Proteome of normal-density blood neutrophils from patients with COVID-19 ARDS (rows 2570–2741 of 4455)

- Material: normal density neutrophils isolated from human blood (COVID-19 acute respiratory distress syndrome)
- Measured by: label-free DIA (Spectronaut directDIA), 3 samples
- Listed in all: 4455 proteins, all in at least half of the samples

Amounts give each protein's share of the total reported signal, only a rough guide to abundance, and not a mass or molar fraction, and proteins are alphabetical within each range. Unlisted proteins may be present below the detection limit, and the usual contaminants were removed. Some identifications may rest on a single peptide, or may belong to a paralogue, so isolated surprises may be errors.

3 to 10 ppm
{"Symbol": "ABRAXAS2", "Description": "BRISC complex subunit Abraxas 2"}
{"Symbol": "ACSL5", "Description": "Long-chain-fatty-acid--CoA ligase 5"}
{"Symbol": "ACYP1", "Description": "Acylphosphatase-1"}
{"Symbol": "AOAH", "Description": "Acyloxyacyl hydrolase"}
{"Symbol": "APOL2", "Description": "Apolipoprotein L2"}
{"Symbol": "ATOX1", "Description": "Copper transport protein ATOX1"}
{"Symbol": "ATP5MK", "Description": "ATP synthase F(0) complex subunit k, mitochondrial"}
{"Symbol": "B3GNT8", "Description": "UDP-GlcNAc:betaGal beta-1,3-N-acetylglucosaminyltransferase 8"}
{"Symbol": "BAG6", "Description": "Large proline-rich protein BAG6"}
{"Symbol": "BAZ1A", "Description": "Bromodomain adjacent to zinc finger domain protein 1A"}
{"Symbol": "BCAS2", "Description": "Pre-mRNA-splicing factor SPF27"}
{"Symbol": "BLOC1S1", "Description": "Biogenesis of lysosome-related organelles complex 1 subunit 1"}
{"Symbol": "BORCS5", "Description": "BLOC-1-related complex subunit 5"}
{"Symbol": "C11orf68", "Description": "UPF0696 protein C11orf68"}
{"Symbol": "CA2", "Description": "Carbonic anhydrase 2"}
{"Symbol": "CARD16", "Description": "Caspase recruitment domain-containing protein 16"}
{"Symbol": "CCDC47", "Description": "PAT complex subunit CCDC47"}
{"Symbol": "CD82", "Description": "CD82 antigen"}
{"Symbol": "CDC42SE2", "Description": "CDC42 small effector protein 2"}
{"Symbol": "CEPT1", "Description": "Choline/ethanolaminephosphotransferase 1"}
{"Symbol": "CHERP", "Description": "Calcium homeostasis endoplasmic reticulum protein"}
{"Symbol": "CHMP1A", "Description": "Charged multivesicular body protein 1a"}
{"Symbol": "CHUK", "Description": "Inhibitor of nuclear factor kappa-B kinase subunit alpha"}
{"Symbol": "CIAO1", "Description": "Probable cytosolic iron-sulfur protein assembly protein CIAO1"}
{"Symbol": "CIB1", "Description": "Calcium and integrin-binding protein 1"}
{"Symbol": "CLCN7", "Description": "H(+)/Cl(-) exchange transporter 7"}
{"Symbol": "CLIP2", "Description": "CAP-Gly domain-containing linker protein 2"}
{"Symbol": "CMTM7", "Description": "CKLF-like MARVEL transmembrane domain-containing protein 7"}
{"Symbol": "CNBP", "Description": "CCHC-type zinc finger nucleic acid binding protein"}
{"Symbol": "COX5B", "Description": "Cytochrome c oxidase subunit 5B, mitochondrial"}
{"Symbol": "CPOX", "Description": "Oxygen-dependent coproporphyrinogen-III oxidase, mitochondrial"}
{"Symbol": "CRACR2A", "Description": "EF-hand calcium-binding domain-containing protein 4B"}
{"Symbol": "CSTF2", "Description": "Cleavage stimulation factor subunit 2"}
{"Symbol": "CSTF3", "Description": "Cleavage stimulation factor subunit 3"}
{"Symbol": "CTBP2", "Description": "C-terminal-binding protein 2"}
{"Symbol": "CTNNBL1", "Description": "Beta-catenin-like protein 1"}
{"Symbol": "CTPS2", "Description": "CTP synthase 2"}
{"Symbol": "CUL1", "Description": "Cullin-1"}
{"Symbol": "CWF19L1", "Description": "CWF19-like protein 1"}
{"Symbol": "CYTH4", "Description": "Cytohesin-4"}
{"Symbol": "DAPK2", "Description": "Death-associated protein kinase 2"}
{"Symbol": "DDAH1", "Description": "N(G),N(G)-dimethylarginine dimethylaminohydrolase 1"}
{"Symbol": "DENND4B", "Description": "DENN domain-containing protein 4B"}
{"Symbol": "DERPC", "Description": "Decreased expression in renal and prostate cancer protein"}
{"Symbol": "DHRS4", "Description": "Dehydrogenase/reductase SDR family member 4"}
{"Symbol": "DNPH1", "Description": "5-hydroxymethyl-dUMP N-hydrolase"}
{"Symbol": "EEF1E1", "Description": "Eukaryotic translation elongation factor 1 epsilon-1"}
{"Symbol": "EEFSEC", "Description": "Selenocysteine-specific elongation factor"}
{"Symbol": "EHD4", "Description": "EH domain-containing protein 4"}
{"Symbol": "EIF2B1", "Description": "Translation initiation factor eIF2B subunit alpha"}
{"Symbol": "ELOVL1", "Description": "Very long chain fatty acid elongase 1"}
{"Symbol": "ELOVL5", "Description": "Very long chain fatty acid elongase 5"}
{"Symbol": "ERGIC1", "Description": "Endoplasmic reticulum-Golgi intermediate compartment protein 1"}
{"Symbol": "FHL3", "Description": "Four and a half LIM domains protein 3"}
{"Symbol": "FPGT", "Description": "Fucose-1-phosphate guanylyltransferase"}
{"Symbol": "G3BP2", "Description": "Ras GTPase-activating protein-binding protein 2"}
{"Symbol": "GCLC", "Description": "Glutamate--cysteine ligase catalytic subunit"}
{"Symbol": "GDAP2", "Description": "Ganglioside-induced differentiation-associated protein 2"}
{"Symbol": "GGA3", "Description": "ADP-ribosylation factor-binding protein GGA3"}
{"Symbol": "GGT1", "Description": "Glutathione hydrolase 1 proenzyme"}
{"Symbol": "GNL1", "Description": "Guanine nucleotide-binding protein-like 1"}
{"Symbol": "GNPAT", "Description": "Dihydroxyacetone phosphate acyltransferase"}
{"Symbol": "GOLT1B", "Description": "Vesicle transport protein GOT1B"}
{"Symbol": "GPCPD1", "Description": "Glycerophosphocholine phosphodiesterase GPCPD1"}
{"Symbol": "HDGFL2", "Description": "Hepatoma-derived growth factor-related protein 2"}
{"Symbol": "HERC5", "Description": "E3 ISG15--protein ligase HERC5"}
{"Symbol": "HPCAL1", "Description": "Hippocalcin-like protein 1"}
{"Symbol": "IGKV3-15", "Description": "Immunoglobulin kappa variable 3-15"}
{"Symbol": "IGSF6", "Description": "Immunoglobulin superfamily member 6"}
{"Symbol": "IKBKG", "Description": "NF-kappa-B essential modulator"}
{"Symbol": "IL18R1", "Description": "Interleukin-18 receptor 1"}
{"Symbol": "ILKAP", "Description": "Integrin-linked kinase-associated serine/threonine phosphatase 2C"}
{"Symbol": "INHBA", "Description": "Inhibin beta A chain"}
{"Symbol": "INPP1", "Description": "Inositol polyphosphate 1-phosphatase"}
{"Symbol": "INTS3", "Description": "Integrator complex subunit 3"}
{"Symbol": "IRF3", "Description": "Interferon regulatory factor 3"}
{"Symbol": "ITPK1", "Description": "Inositol-tetrakisphosphate 1-kinase"}
{"Symbol": "KGD4", "Description": "Alpha-ketoglutarate dehydrogenase component 4"}
{"Symbol": "KIAA2013", "Description": "Uncharacterized protein KIAA2013"}
{"Symbol": "LACTB", "Description": "Serine beta-lactamase-like protein LACTB, mitochondrial"}
{"Symbol": "LEMD3", "Description": "Inner nuclear membrane protein Man1"}
{"Symbol": "LIG3", "Description": "DNA ligase 3"}
{"Symbol": "LILRB1", "Description": "Leukocyte immunoglobulin-like receptor subfamily B member 1"}
{"Symbol": "LMF2", "Description": "Lipase maturation factor 2"}
{"Symbol": "LRRC40", "Description": "Leucine-rich repeat-containing protein 40"}
{"Symbol": "LSM14A", "Description": "Protein LSM14 homolog A"}
{"Symbol": "MAP1LC3B2/MAP1LC3B", "Description": "Microtubule-associated protein 1 light chain 3 beta 2"}
{"Symbol": "MAPRE2", "Description": "Microtubule-associated protein RP/EB family member 2"}
{"Symbol": "MAST3", "Description": "Microtubule-associated serine/threonine-protein kinase 3"}
{"Symbol": "MBD2", "Description": "Methyl-CpG-binding domain protein 2"}
{"Symbol": "MIA2", "Description": "Melanoma inhibitory activity protein 2"}
{"Symbol": "MTREX", "Description": "Exosome RNA helicase MTR4"}
{"Symbol": "NAGA", "Description": "Alpha-N-acetylgalactosaminidase"}
{"Symbol": "NDUFV3", "Description": "NADH dehydrogenase [ubiquinone] flavoprotein 3, mitochondrial"}
{"Symbol": "NFKB2", "Description": "Nuclear factor NF-kappa-B p100 subunit"}
{"Symbol": "NHP2", "Description": "H/ACA ribonucleoprotein complex subunit 2"}
{"Symbol": "NIPBL", "Description": "Nipped-B-like protein"}
{"Symbol": "NME1", "Description": "Nucleoside diphosphate kinase A"}
{"Symbol": "NUP188", "Description": "Nucleoporin NUP188"}
{"Symbol": "NUP37", "Description": "Nucleoporin Nup37"}
{"Symbol": "OSBPL1A", "Description": "Oxysterol-binding protein-related protein 1"}
{"Symbol": "P2RX4", "Description": "P2X purinoceptor 4"}
{"Symbol": "PABPC1L", "Description": "Polyadenylate-binding protein 1-like"}
{"Symbol": "PABPC1L2A", "Description": "Polyadenylate-binding protein 1-like 2"}
{"Symbol": "PABPC4", "Description": "Polyadenylate-binding protein 4"}
{"Symbol": "PCTP", "Description": "Phosphatidylcholine transfer protein"}
{"Symbol": "PDZD8", "Description": "PDZ domain-containing protein 8"}
{"Symbol": "PF4", "Description": "Platelet factor 4"}
{"Symbol": "PHC2", "Description": "Polyhomeotic-like protein 2"}
{"Symbol": "PHF5A", "Description": "PHD finger-like domain-containing protein 5A"}
{"Symbol": "PI4KA", "Description": "Phosphatidylinositol 4-kinase alpha"}
{"Symbol": "PIN1", "Description": "Peptidyl-prolyl cis-trans isomerase NIMA-interacting 1"}
{"Symbol": "PLCL2", "Description": "Inactive phospholipase C-like protein 2"}
{"Symbol": "PMM2", "Description": "Phosphomannomutase 2"}
{"Symbol": "PNPLA6", "Description": "Patatin-like phospholipase domain-containing protein 6"}
{"Symbol": "PPIL3", "Description": "Peptidyl-prolyl cis-trans isomerase-like 3"}
{"Symbol": "PPP1R2", "Description": "Protein phosphatase inhibitor 2"}
{"Symbol": "PPP2CA", "Description": "Serine/threonine-protein phosphatase 2A catalytic subunit alpha isoform"}
{"Symbol": "PRRC1", "Description": "Protein PRRC1"}
{"Symbol": "PTAFR", "Description": "Platelet-activating factor receptor"}
{"Symbol": "PTPN22", "Description": "Tyrosine-protein phosphatase non-receptor type 22"}
{"Symbol": "Q6ZSR9", "Description": "Uncharacterized protein FLJ45252"}
{"Symbol": "RAPGEF6", "Description": "Rap guanine nucleotide exchange factor 6"}
{"Symbol": "RBM10", "Description": "RNA-binding protein 10"}
{"Symbol": "RBPJ", "Description": "Recombining binding protein suppressor of hairless"}
{"Symbol": "RBX1", "Description": "E3 ubiquitin-protein ligase RBX1"}
{"Symbol": "REPS2", "Description": "RalBP1-associated Eps domain-containing protein 2"}
{"Symbol": "RFC5", "Description": "Replication factor C subunit 5"}
{"Symbol": "RMC1", "Description": "Regulator of MON1-CCZ1 complex"}
{"Symbol": "RNASEL", "Description": "2-5A-dependent ribonuclease"}
{"Symbol": "RNF149", "Description": "E3 ubiquitin-protein ligase RNF149"}
{"Symbol": "RPA3", "Description": "Replication protein A 14 kDa subunit"}
{"Symbol": "RPLP1", "Description": "Large ribosomal subunit protein P1"}
{"Symbol": "SCAMP1", "Description": "Secretory carrier-associated membrane protein 1"}
{"Symbol": "SGTA", "Description": "Small glutamine-rich tetratricopeptide repeat-containing protein alpha"}
{"Symbol": "SIRT2", "Description": "NAD-dependent protein deacetylase sirtuin-2"}
{"Symbol": "SKIC8", "Description": "Superkiller complex protein 8"}
{"Symbol": "SLC11A1", "Description": "Natural resistance-associated macrophage protein 1"}
{"Symbol": "SLC25A12", "Description": "Electrogenic aspartate/glutamate antiporter SLC25A12, mitochondrial"}
{"Symbol": "SLC30A7", "Description": "Zinc transporter 7"}
{"Symbol": "SMAD2", "Description": "Mothers against decapentaplegic homolog 2"}
{"Symbol": "SMAP", "Description": "Small acidic protein"}
{"Symbol": "SMARCE1", "Description": "SWI/SNF-related matrix-associated actin-dependent regulator of chromatin subfamily E member 1"}
{"Symbol": "SMC2", "Description": "Structural maintenance of chromosomes protein 2"}
{"Symbol": "SMIM24", "Description": "Small integral membrane protein 24"}
{"Symbol": "SRM", "Description": "Spermidine synthase"}
{"Symbol": "STAM2", "Description": "Signal transducing adapter molecule 2"}
{"Symbol": "TBC1D1", "Description": "TBC1 domain family member 1"}
{"Symbol": "TESC", "Description": "Calcineurin B homologous protein 3"}
{"Symbol": "THBS1", "Description": "Thrombospondin-1"}
{"Symbol": "TMBIM1", "Description": "Protein lifeguard 3"}
{"Symbol": "TMCC3", "Description": "Transmembrane and coiled-coil domain protein 3"}
{"Symbol": "TMEM11", "Description": "Transmembrane protein 11, mitochondrial"}
{"Symbol": "TPMT", "Description": "Thiopurine S-methyltransferase"}
{"Symbol": "TRAF3IP3", "Description": "TRAF3-interacting JNK-activating modulator"}
{"Symbol": "TRPM2", "Description": "Transient receptor potential cation channel subfamily M member 2"}
{"Symbol": "TTC1", "Description": "Tetratricopeptide repeat protein 1"}
{"Symbol": "TTLL4", "Description": "Tubulin monoglutamylase TTLL4"}
{"Symbol": "TTPAL", "Description": "Alpha-tocopherol transfer protein-like"}
{"Symbol": "TUBGCP3", "Description": "Gamma-tubulin complex component 3"}
{"Symbol": "UBE4A", "Description": "Ubiquitin conjugation factor E4 A"}
{"Symbol": "UBQLN2", "Description": "Ubiquilin-2"}
{"Symbol": "UBTF", "Description": "Nucleolar transcription factor 1"}
{"Symbol": "UMPS", "Description": "Uridine 5'-monophosphate synthase"}
{"Symbol": "USP3", "Description": "Ubiquitin carboxyl-terminal hydrolase 3"}
{"Symbol": "VAC14", "Description": "Protein VAC14 homolog"}
{"Symbol": "WBP11", "Description": "WW domain-binding protein 11"}
{"Symbol": "WDR26", "Description": "WD repeat-containing protein 26"}
{"Symbol": "XPO6", "Description": "Exportin-6"}
{"Symbol": "XRN1", "Description": "5'-3' exoribonuclease 1"}
{"Symbol": "YIF1B", "Description": "Protein YIF1B"}
{"Symbol": "ZW10", "Description": "Centromere/kinetochore protein zw10 homolog"}